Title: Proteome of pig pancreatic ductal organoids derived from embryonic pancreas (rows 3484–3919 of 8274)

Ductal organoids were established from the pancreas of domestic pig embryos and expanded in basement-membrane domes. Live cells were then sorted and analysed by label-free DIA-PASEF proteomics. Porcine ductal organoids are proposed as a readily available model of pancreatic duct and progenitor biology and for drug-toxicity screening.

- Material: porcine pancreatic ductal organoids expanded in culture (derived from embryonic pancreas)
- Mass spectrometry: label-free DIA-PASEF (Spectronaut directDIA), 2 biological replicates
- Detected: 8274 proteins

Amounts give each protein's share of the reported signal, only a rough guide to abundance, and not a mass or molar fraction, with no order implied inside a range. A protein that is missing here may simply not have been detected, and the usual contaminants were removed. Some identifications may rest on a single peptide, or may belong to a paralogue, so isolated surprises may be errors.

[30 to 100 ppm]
- AP2-associated protein kinase 1 (AAK1)
- Actin binding LIM protein 1 (ABLIM1)
- Acyl-CoA dehydrogenase family member 10 (ACAD10)
- AKT1 substrate 1 (AKT1S1)
- GDP-Man:Man(3)GlcNAc(2)-PP-Dol alpha-1,2-mannosyltransferase (ALG11)
- Ankyrin repeat and death domain containing 1B (ANKDD1B)
- Ankyrin repeat domain 44 (ANKRD44)
- Ankyrin repeat and zinc finger peptidyl tRNA hydrolase 1 (ANKZF1)
- Anoctamin (ANO10)
- RNA helicase aquarius (AQR)
- Rho GTPase activating protein 27 (ARHGAP27)
- ADP-ribosylation factor-like protein 6-interacting protein 4 (ARL6IP4)
- Asteroid homolog 1 (ASTE1)
- ATP synthase mitochondrial F1 complex assembly factor 2 (ATPAF2)
- BRISC and BRCA1-A complex member 1 (BABAM1)
- Bromodomain adjacent to zinc finger domain 1B (BAZ1B)
- Pre-mRNA-splicing factor SPF27 (BCAS2)
- BRCA2 and CDKN1A interacting protein (BCCIP)
- Chromosome 11 open reading frame 98 (C11orf98)
- Chromosome 9 open reading frame 78 (C9orf78)
- Calcyphosine 2 (CAPS2)
- Sushi domain-containing protein (CD55)
- non-specific serine/threonine protein kinase (CDC42BPB)
- Cyclin-dependent kinase 7 (CDK7)
- Cilia- and flagella-associated protein 91 (CFAP91)
- Chromatin accessibility complex subunit 1 (CHRAC1)
- Conserved oligomeric Golgi complex subunit 2 (COG2)
- Conserved oligomeric Golgi complex subunit 8 (COG8)
- COMM domain containing 9 (COMMD9)
- Ubiquinone biosynthesis O-methyltransferase, mitochondrial (COQ3)
- Carboxypeptidase B (CPB1)
- Crooked neck pre-mRNA splicing factor 1 (CRNKL1)
- Cullin 4A (CUL4A)
- Homeobox protein cut-like (CUX1)
- Cytochrome P450 3A29 (CYP3A29)
- Tyrosine-protein kinase receptor (DDR1)
- ATP-dependent RNA helicase (DDX10)
- RNA helicase (DDX20)
- RNA helicase (DDX41)
- DERPC proline and glycine rich nuclear protein (DERPC)
- Desmin (DES)
- Endoribonuclease Dicer (DICER1)
- Death inducer-obliterator 1 (DIDO1)
- Disco interacting protein 2 homolog A (DIP2A)
- DnaJ heat shock protein family (Hsp40) member B4 (DNAJB4)
- non-specific serine/threonine protein kinase (EIF2AK4)
- Engulfment and cell motility 2 (ELMO2)
- Erythrocyte membrane protein band 4.1 like 2 (EPB41L2)
- ERI1 exoribonuclease family member 3 (ERI3)
- Exonuclease 3'-5' domain containing 2 (EXD2)
- Exo/endonuclease G (EXOG)
- Exosome component 1 (EXOSC1)
- Exosome component 2 (EXOSC2)
- Ribosomal RNA-processing protein 42 (EXOSC7)
- Ribosomal RNA-processing protein 43 (EXOSC8)
- Fatty acid desaturase domain-containing protein (FADS6)
- Family with sequence similarity 50 member A (FAM50A)
- FA complementation group I (FANCI)
- phenylalanine--tRNA ligase (FARS2)
- Protocadherin Fat 1 (FAT1)
- Fructose-1,6-bisphosphatase 1 (FBP1)
- Fucose kinase (FCSK)
- FAD synthase (FLAD1)
- FMRP translational regulator 1 (FMR1)
- Fibronectin (FN1)
- Formin binding protein 4 (FNBP4)
- FERM domain-containing protein 8 (FRMD8)
- Alpha-L-fucosidase (FUCA2)
- GATA zinc finger domain containing 2B (GATAD2B)
- EKC/KEOPS complex subunit GON7 (GON7)
- Golgi associated PDZ and coiled-coil motif containing (GOPC)
- G protein-coupled receptor 108 (GPR108)
- Gasdermin D (GSDMD)
- [tau protein] kinase (GSK3A)
- glycogenin glucosyltransferase (GYG1)
- HCLS1-associated protein X-1 (HAX1)
- HECT and RLD domain containing E3 ubiquitin protein ligase family member 1 (HERC1)
- HECT-type E3 ubiquitin transferase (HERC2)
- HEXIM P-TEFb complex subunit 1 (HEXIM1)
- HCLS1 binding protein 3 (HS1BP3)
- Estradiol 17-beta-dehydrogenase 11 (HSD17B11)
- Heat shock 70 kDa protein 13 (HSPA13)
- Putative hydroxypyruvate isomerase (HYI)
- Interferon induced protein with tetratricopeptide repeats 5 (IFIT5)
- Phosphatidylinositol 3,4,5-trisphosphate 5-phosphatase 2 (INPPL1)
- Integrator complex subunit 13 (INTS13)
- Integrator complex subunit 9 (INTS9)
- Integrin alpha FG-GAP repeat containing 1 (ITFG1)
- Inositol 1,4,5-trisphosphate receptor (ITPR2)
- Transcription factor JunD (JUND)
- Potassium voltage-gated channel subfamily KQT member 1 (KCNQ1)
- C2H2-type domain-containing protein (KLF5)
- La ribonucleoprotein 4B (LARP4B)
- leucine--tRNA ligase (LARS2)
- LAS1 like ribosome biosis factor (LAS1L)
- Lipopolysaccharide-binding protein (LBP)
- Low-density lipoprotein receptor (LDLR)
- Lengsin (LGSN)
- LRAT domain containing 2 (LRATD2)
- Leucine rich repeat and sterile alpha motif containing 1 (LRSAM1)
- E3 ubiquitin-protein ligase listerin (LTN1)
- Matrix AAA peptidase interacting protein 1 (MAIP1)
- mitogen-activated protein kinase kinase kinase (MAP3K4)
- MAPK-interacting and spindle-stabilizing protein-like (MAPK1IP1L)
- non-specific serine/threonine protein kinase (MARK1)
- MAPK regulated corepressor interacting protein 1 (MCRIP1)
- Mediator of RNA polymerase II transcription subunit 17 (MED17)
- Mediator of RNA polymerase II transcription subunit 24 (MED24)
- Hepatocyte growth factor receptor (MET)
- mRNA m(6)A methyltransferase (METTL3)
- Major facilitator superfamily domain-containing protein 6 (MFSD6)
- Alpha-1,6-mannosyl-glycoprotein 2-beta-N-acetylglucosaminyltransferase (MGAT2)
- Mixed lineage kinase domain like pseudokinase (MLKL)
- Mitochondrial ribosomal protein L2 (MRPL2)
- Large ribosomal subunit protein uL4m (MRPL4)
- Mitochondrial ribosomal protein S18A (MRPS18A)
- Small ribosomal subunit protein mS33 (MRPS33)
- NADH-ubiquinone oxidoreductase chain 3 (MT-ND3)
- Myotubularin related protein 9 (MTMR9)
- Mucin 13, cell surface associated (MUC13)
- Nucleus accumbens associated 1 (NACC1)
- Glutamine-dependent NAD(+) synthetase (NADSYN1)
- NADH dehydrogenase [ubiquinone] 1 subunit C1, mitochondrial (NDUFC1)
- Negative elongation factor complex member A (NELFA)
- Nuclear factor 1 (NFIB)
- cysteine desulfurase (NFS1)
- Nerve growth factor receptor (NGFR)
- NIF3-like protein 1 (NIF3L1)
- Nucleolar protein 10 (NOP10)
- Guanylate cyclase (NPR2)
- Ribosome biogenesis protein NSA2 homolog (NSA2)
- 5-methylcytosine rRNA methyltransferase NSUN4 (NSUN4)
- Protein N-terminal glutamine amidohydrolase (NTAQ1)
- Protein odr-4 homolog (ODR4)
- ubiquitinyl hydrolase 1 (OTUD6B)
- Prolyl 3-hydroxylase 1 (P3H1)
- Protein kinase C and casein kinase substrate in neurons 3 (PACSIN3)
- Protein-arginine deiminase (PADI3)
- Poly(A) polymerase (PAPOLA)
- Astrocytic phosphoprotein PEA-15 (PEA15)
- Phosphorylated adapter RNA export protein (PHAX)
- PHD finger protein 6 (PHF6)
- Pleckstrin homology like domain family B member 2 (PHLDB2)
- Phosphatidylinositol-4-phosphate 3-kinase catalytic subunit type 2 alpha (PIK3C2A)
- Peptidyl-prolyl cis-trans isomerase (PIN4)
- pyridoxal 5'-phosphate synthase (PNPO)
- Protein O-glucosyltransferase 1 (POGLUT1)
- DNA polymerase delta subunit 2 (POLD2)
- DNA-directed RNA polymerase subunit (POLR1A)
- RNA polymerase II subunit D (POLR2D)
- Peptidyl-prolyl cis-trans isomerase (PPIL3)
- Inositol hexakisphosphate and diphosphoinositol-pentakisphosphate kinase (PPIP5K2)
- Phostensin (PPP1R18)
- Protein phosphatase inhibitor 2 (PPP1R2)
- Proteasome activator complex subunit 4 (PSME4)
- Proline-serine-threonine phosphatase interacting protein 2 (PSTPIP2)
- PVR cell adhesion molecule (PVR)
- Queuine tRNA-ribosyltransferase accessory subunit 2 (QTRT2)
- RAB22A, member RAS onco family (RAB22A)
- RAB31, member RAS onco family (RAB31)
- Ras-related protein Rab-34 (RAB34)
- Ras-related protein Rab-4 (RAB4A)
- Rab-like protein 3 (RABL3)
- RNA binding motif protein 34 (RBM34)
- Receptor interacting serine/threonine kinase 1 (RIPK1)
- E3 ubiquitin protein ligase (RNF40)
- E3 ubiquitin-protein ligase RNF8 (RNF8)
- Active regulator of SIRT1 (RPS19BP1)
- Small ribosomal subunit protein uS14 (RPS29)
- Ribonucleotide reductase regulatory TP53 inducible subunit M2B (RRM2B)
- Protein S100 (S100A4)
- serine--tRNA ligase (SARS2)
- SEC24 homolog B, COPII coat complex component (SEC24B)
- Septin (SEPTIN6)
- Small EDRK-rich factor 1 isoform 2 (SERF1A)
- SH3 domain binding protein 4 (SH3BP4)
- SH3 and PX domain-containing protein 2A (SH3PXD2A)
- SH3 domain-containing YSC84-like protein 1 (SH3YL1)
- SHC-transforming protein 1 (SHC1)
- Mitochondrial carnitine/acylcarnitine carrier protein (SLC25A20)
- Solute carrier family 30 member 1 (SLC30A1)
- Solute carrier family 37 member 3 (SLC37A3)
- Sorting nexin 27 (SNX27)
- Kinetochore protein SPC25 (SPC25)
- SPRY domain containing 4 (SPRYD4)
- Sequestosome 1 (SQSTM1)
- S1 RNA binding domain 1 (SRBD1)
- Sex-determining region Y protein (SRY)
- non-specific serine/threonine protein kinase (STK26)
- sulfite oxidase (SUOX)
- Supervillin (SVIL)
- Phosphatidate cytidylyltransferase, mitochondrial (TAMM41)
- TBC1 domain family member 23 (TBC1D23)
- THO complex subunit 7 homolog (THOC7)
- Mitochondrial import inner membrane translocase subunit TIM23 (TIMM23B)
- Tight junction protein 3 (TJP3)
- Transmembrane protein 160 (TMEM160)
- Transmembrane protein 177 (TMEM177)
- Transmembrane protein 258 (TMEM258)
- Tumor necrosis factor receptor type 1-associated DEATH domain protein (TRADD)
- Trafficking protein particle complex subunit (TRAPPC1)
- Trafficking protein particle complex 8 (TRAPPC8)
- Tripartite motif containing 29 (TRIM29)
- TRMT1-like protein (TRMT1L)
- TSPY like 1 (TSPYL1)
- Tetratricopeptide repeat domain 12 (TTC12)
- Tubulin alpha-1A chain (TUBA1A)
- Ubiquitin conjugating enzyme E2 Q1 (UBE2Q1)
- HECT-type E3 ubiquitin transferase (UBE3B)
- Ubiquitin-like protein 5 (UBL5)
- Ubiquitin-like domain-containing protein (UBL7)
- Ubiquitin protein ligase E3 component n-recognin 5 (UBR5)
- Serine/threonine-protein kinase ULK3 (ULK3)
- UPF2 regulator of nonsense mediated mRNA decay (UPF2)
- Uroporphyrinogen decarboxylase (UROD)
- Ubiquitin carboxyl-terminal hydrolase 16 (USP16)
- Ubiquitin carboxyl-terminal hydrolase 4 (USP4)
- U3 small nucleolar RNA-associated protein 4 homolog isoform 1 (UTP4)
- Protein virilizer homolog isoform X1 (VIRMA)
- Vacuole membrane protein 1 (VMP1)
- Vacuolar protein sorting-associated protein 11 homolog (VPS11)
- Vacuolar protein sorting 13 homolog A (VPS13A)
- WASH complex subunit 3 (WASHC3)
- WD repeat domain 13 (WDR13)
- WD repeat domain 33 (WDR33)
- tRNA (34-2'-O)-methyltransferase regulator WDR6 (WDR6)
- WD repeat domain 75 (WDR75)
- RING-type E3 ubiquitin transferase (XIAP)
- Zinc finger CCCH-type containing 11A (ZC3H11A)
- CobW C-terminal domain-containing protein (ZNG1A)
- Zinc finger ZZ-type and EF-hand domain containing 1 (ZZEF1)

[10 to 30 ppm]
- ATP binding cassette subfamily C member 12 (ABCC12)
- Activity dependent neuroprotector homeobox (ADNP)
- Kynurenine formamidase (AFMID)
- Argonaute RISC catalytic component 3 (AGO3)
- Aminomethyltransferase (AMT)
- Rho GTPase activating protein 5 (ARHGAP5)
- Rho guanine nucleotide exchange factor 28 (ARHGEF28)
- ADP ribosylation factor like GTPase 6 interacting protein 1 (ARL6IP1)
- Argininosuccinate lyase (ASL)
- Cyclic AMP-dependent transcription factor ATF-2 (ATF2)
- Phospholipid-transporting ATPase (ATP11C)
- V-type proton ATPase subunit a (ATP6V0A2)
- Small ribosomal subunit protein mS38 (AURKAIP1)
- Bromodomain adjacent to zinc finger domain 1A (BAZ1A)
- BCL2 interacting protein 3 like (BNIP3L)
- BLOC-1-related complex subunit 5 (BORCS5)
- non-specific serine/threonine protein kinase (BRAF)
- B-TFIID TATA-box binding protein associated factor 1 (BTAF1)
- Nuclear nucleic acid-binding protein C1D (C1D)
- Calcium-binding and coiled-coil domain-containing protein 1 (CALCOCO1)
- Caspase 7 (CASP7)
- Coiled-coil and C2 domain containing 1B (CC2D1B)
- Coiled-coil domain containing 12 (CCDC12)
- Coiled-coil domain containing 9 (CCDC9)
- Cyclin Y like 1 (CCNYL1)
- Cell division cycle 16 (CDC16)
- CUGBP Elav-like family member 2 (CELF2)
- Centrosomal protein 295 (CEP295)
- Complement factor H (CFH)
- Coiled-coil-helix-coiled-coil-helix domain containing 2 (CHCHD2)
- Charged multivesicular body protein 2B (CHMP2B)
- Chromosome transmission fidelity factor 18 (CHTF18)
- inositol-phosphate phosphatase (CIDEA)
- Claudin domain containing 1 (CLDND1)
- Polyribonucleotide 5'-hydroxyl-kinase Clp1 (CLP1)
- Citramalyl-CoA lyase (CLYBL)
- Cms1 ribosomal small subunit homolog (CMSS1)
- CCR4-NOT transcription complex subunit 10 (CNOT10)
- Protein canopy homolog 3 (CNPY3)
- Conserved oligomeric Golgi complex subunit 4 (COG4)
- Ubiquinone biosynthesis protein (COQ9)
- Cytochrome c oxidase assembly protein COX20, mitochondrial (COX20)
- Cytochrome c oxidase subunit 7A1, mitochondrial (COX7A1)
- Cyclic AMP-responsive element-binding protein 1 isoform B (CREB1)
- non-specific serine/threonine protein kinase (CSNK1E)
- CTD small phosphatase like 2 (CTDSPL2)
- mRNA-decapping enzyme 1A (DCP1A)
- Sphingolipid delta(4)-desaturase DES1 (DEGS1)
- DNA methyltransferase 1 associated protein 1 (DMAP1)
- DnaJ heat shock protein family (Hsp40) member C1 (DNAJC1)
- Euchromatic histone lysine methyltransferase 1 (EHMT1)
- Elongator complex protein 2 (ELP2)
- Ectopic P-granules 5 autophagy tethering factor (EPG5)
- Endoplasmic reticulum-Golgi intermediate compartment protein (ERGIC2)
- Actin-associated protein FAM107A (FAM107A)
- FGFR1 oncogene partner 2 (FGFR1OP2)
- Four and a half LIM domains 3 (FHL3)
- Protein farnesyltransferase subunit beta (FNTB)
- FSHD region gene 1 (FRG1)
- FUN14 domain-containing protein 2 (FUNDC2)
- GA binding protein transcription factor subunit alpha (GABPA)
- Large ribosomal subunit protein mL64 (GADD45GIP1)
- GH3 domain containing (GHDC)
- Glycosyltransferase 8 domain-containing protein 1 (GLT8D1)
- Glycolipid transfer protein (GLTP)
- Glucosamine-6-phosphate isomerase (GNPDA2)
- Golgin A1 (GOLGA1)
- Glutathione peroxidase (GPX2)
- Grainyhead like transcription factor 2 (GRHL2)
- G protein-coupled receptor kinase (GRK2)
- HAUS augmin like complex subunit 6 (HAUS6)
- 5'-deoxynucleotidase HDDC2 (HDDC2)
- Isocitrate dehydrogenase [NAD] subunit gamma, mitochondrial (IDH3G)
- Gluconokinase (IDNK)
- Integrator complex subunit 3 (INTS3)
- Iron-sulfur cluster assembly 2 (ISCA2)
- Lysine demethylase 4B (KDM4B)
- RNA polymerase-associated protein LEO1 (LEO1)
- Protein LLP homolog (LLPH)
- Leucine rich repeat containing 24 (LRRC24)
- Leucine rich repeat containing 8 VRAC subunit D (LRRC8D)
- Protein LTV1 homolog (LTV1)
- Complex III assembly factor LYRM7 (LYRM7)
- Membrane-associated guanylate kinase, WW and PDZ domain-containing protein 3 (MAGI3)
- alpha-mannosidase (MAN2C1)
- Mitogen-activated protein kinase kinase kinase kinase 2 (MAP4K2)
- Metallo-beta-lactamase domain-containing protein 1 (MBLAC1)
- Mini-chromosome maintenance complex-binding protein (MCMBP)
- Methyl-CpG binding protein 2 (MECP2)
- Mediator of RNA polymerase II transcription subunit 15 (MED15)
- Mediator of RNA polymerase II transcription subunit 16 (MED16)
- N6-adenosine-methyltransferase non-catalytic subunit (METTL14)
- Mitotic deacetylase associated SANT domain protein (MIDEAS)
- Ubiquitin carboxyl-terminal hydrolase (MINDY1)
- E3 ubiquitin-protein ligase makorin-2 (MKRN2)
- Peptidase metallopeptidase domain-containing protein (MMP7)
- Motile sperm domain containing 2 (MOSPD2)
- Myelin protein zero like 1 (MPZL1)
- Mitochondrial fission process protein 1 (MTFP1)
- Mitochondrial translational initiation factor 2 (MTIF2)
- Microtubule associated scaffold protein 1 (MTUS1)
- RING-type E3 ubiquitin transferase (MUL1)
- Mitotic spindle organizing protein 1 (MZT1)
- Neural cell expressed, developmentally down-regulated 1 (NEDD1)
- Nipped-B protein (NIPBL)
- NPC intracellular cholesterol transporter 1 (NPC1)
- NOP2/Sun RNA methyltransferase 6 (NSUN6)
- Origin recognition complex subunit 3 (ORC3)
- OTU deubiquitinase with linear linkage specificity (OTULIN)
- Peroxisomal targeting signal 1 receptor (PEX5)
- phosphoribosylformylglycinamidine synthase (PFAS)
- GPI inositol-deacylase (PGAP1)
- Phosphorylase b kinase regulatory subunit (PHKB)
- PIGB opposite strand 1 (PIGBOS1)
- Phosphatidylinositol glycan anchor biosynthesis class G (PIGG)
- non-specific serine/threonine protein kinase (PIK3R4)
- Phosphatidylinositol-5-phosphate 4-kinase type 2 beta (PIP4K2B)
- Pyridoxal phosphate binding protein (PLPBP)
- Polyisoprenoid diphosphate/phosphate phosphohydrolase PLPP6 (PLPP6)
- GDP-fucose protein O-fucosyltransferase 2 (POFUT2)
- POP1 homolog, ribonuclease P/MRP subunit (POP1)
- Brix domain-containing protein (PPAN)
- Protein phosphatase, Mg2+/Mn2+ dependent 1F (PPM1F)
- Serine/threonine-protein phosphatase 1 regulatory subunit 10 (PPP1R10)
- Protein phosphatase 6 regulatory subunit 1 (PPP6R1)
- Protein kinase C iota type (PRKCI)
- Protein arginine methyltransferase 7 (PRMT7)
- Proteasome assembly chaperone 3 (PSMG3)
- Phosphatidylinositol 3,4,5-trisphosphate 3-phosphatase and dual-specificity protein phosphatase PTEN (PTEN)
- Pumilio RNA binding family member 2 (PUM2)
- Queuine tRNA-ribosyltransferase catalytic subunit 1 (QTRT1)
- Rabaptin, RAB GTPase binding effector protein 1 (RABEP1)
- RAB GTPase activating protein 1 like (RABGAP1L)
- Rac family small GTPase 2 (RAC2)
- RalA binding protein 1 (RALBP1)
- RAS protein activator like 1 (RASAL1)
- RB binding protein 9, serine hydrolase (RBBP9)
- Reticulophagy regulator 3 (RETREG3)
- Replication timing regulatory factor 1 (RIF1)
- Ring finger protein 214 (RNF214)
- Reactive oxygen species modulator 1 (ROMO1)
- Receptor tyrosine kinase like orphan receptor 2 (ROR2)
- PHD-type domain-containing protein (RSF1)
- Retinoic acid receptor RXR (RXRA)
- Secretory carrier-associated membrane protein (SCAMP4)
- Protein SDA1 (SDAD1)
- [histone H3]-lysine(36) N-trimethyltransferase (SETD2)
- protein-histidine N-methyltransferase (SETD3)
- Signal induced proliferation associated 1 like 1 (SIPA1L1)
- Solute carrier family 2, facilitated glucose transporter member 5 (SLC2A5)
- Proton-coupled zinc antiporter SLC30A9, mitochondrial (SLC30A9)
- SLX9 ribosome biosis factor (SLX9)
- Mothers against decapentaplegic homolog 3 (SMAD3)
- Structural maintenance of chromosomes protein (SMC1B)
- SNARE-associated protein Snapin (SNAPIN)
- Sorting nexin-30 (SNX30)
- Sperm antigen with calponin homology and coiled-coil domains 1 (SPECC1)
- SPG7 matrix AAA peptidase subunit, paraplegin (SPG7)
- Spindle and centriole-associated protein 1 (SPICE1)
- Kunitz-type protease inhibitor 1 (SPINT1)
- Tyrosine-protein kinase (SRC)
- Double-stranded RNA-binding protein Staufen homolog 2 (STAU2)
- Syntaxin 16 (STX16)
- Sulfotransferase (SULT2B1)
- Transcription elongation factor spt6 (SUPT6H)
- ATP-dependent RNA helicase SUPV3L1, mitochondrial (SUPV3L1)
- Synaptotagmin like 4 (SYTL4)
- SUZ RNA binding domain containing 1 (SZRD1)
- Tetratricopeptide repeat, ankyrin repeat and coiled-coil containing 1 (TANC1)
- Deoxyribonuclease TATDN1 (TATDN1)
- TEA domain transcription factor 1 (TEAD1)
- Transforming growth factor beta-1 proprotein (TGFB1)
- Transmembrane protein 106B (TMEM106B)
- Transmembrane protein 245 (TMEM245)
- Transmembrane protein 63B (TMEM63B)
- TATA element modulatory factor 1 (TMF1)
- Tumor necrosis factor alpha-induced protein 8 (TNFAIP8)
- Tensin 3 (TNS3)
- Target of myb1 like 2 membrane trafficking protein (TOM1L2)
- Tumor protein 63 (p63) (TP63)
- Trafficking protein particle complex subunit 12 (TRAPPC12)
- Trafficking protein particle complex subunit 6B (TRAPPC6B)
- tRNA (adenine(58)-N(1))-methyltransferase non-catalytic subunit TRM6 (TRMT6)
- Trophinin (TRO)
- TSC complex subunit 2 (TSC2)
- Translocator protein (TSPO)
- E2 ubiquitin-conjugating enzyme (UBE2G1)
- Ubiquitin family domain containing 1 (UBFD1)
- Unc-13 homolog D (UNC13D)
- Ubiquitously expressed prefoldin like chaperone (UXT)
- Vezatin (VEZT)
- Vacuolar protein sorting-associated protein 18 homolog (VPS18)
- VPS37A subunit of ESCRT-I (VPS37A)
- WD repeat and FYVE domain containing 1 (WDFY1)
- WD repeat domain 46 (WDR46)
- WD repeat-containing protein 48 (WDR48)
- WD repeat domain 74 (WDR74)
- WIZ zinc finger (WIZ)
- WRN helicase interacting protein 1 (WRNIP1)
- YbeY metalloendoribonuclease (YBEY)
- Protein YIPF (YIPF5)
- Palmitoyltransferase (ZDHHC13)
- Zinc finger matrin-type 2 (ZMAT2)
- Zinc finger MYM-type containing 2 (ZMYM2)
- Zinc finger protein 687 (ZNF687)